Adenylate kinase 2, mitochondrial (AK2), Canis lupus

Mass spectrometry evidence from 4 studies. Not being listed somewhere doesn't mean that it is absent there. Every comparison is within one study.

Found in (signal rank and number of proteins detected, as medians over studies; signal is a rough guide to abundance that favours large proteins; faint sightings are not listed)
  SI-6 cells (Canis lupus familiaris with Influenza A virus)  #200 of 1300 (1 study)
  MDCK cells (Canis lupus familiaris with Influenza A virus)  #230 of 1300 (1 study)
  endothelial colony-forming cells  #630 of 7200 (1 study)
  mammary tumor  #420 of 2000 (1 study)

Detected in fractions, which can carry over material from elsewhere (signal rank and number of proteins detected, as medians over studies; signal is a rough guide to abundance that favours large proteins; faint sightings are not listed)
  jejunum, mucus  #330 of 3500 (1 study)
  distal colon, mucus  #400 of 3600 (1 study)
  duodenum, mucus  #390 of 3300 (1 study)
  ileum, mucus  #460 of 3100 (1 study)
  proximal colon, mucus  #540 of 3200 (1 study)
  cecum, mucus  #530 of 2700 (1 study)